Title: FI17352p1 (vari) in Drosophila melanogaster

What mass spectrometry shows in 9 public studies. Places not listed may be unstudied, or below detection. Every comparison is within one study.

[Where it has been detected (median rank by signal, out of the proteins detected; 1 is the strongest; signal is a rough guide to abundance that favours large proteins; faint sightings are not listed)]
head: no. 860 of 5300 (3 studies, 820 to 1300)
female reproductive tract: no. 810 of 1700 (1 study)
male accessory gland: no. 800 of 1500 (1 study)
prepupa: no. 2000 of 6900 (1 study)
larva: no. 1700 of 5100 (2 studies)
whole body: no. 1700 of 4900 (2 studies, 1600 to 1800)
testis: no. 2900 of 5700 (1 study)

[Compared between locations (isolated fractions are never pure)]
jump muscle vs flight muscle — Drosophila melanogaster — 1.9x higher (n=2)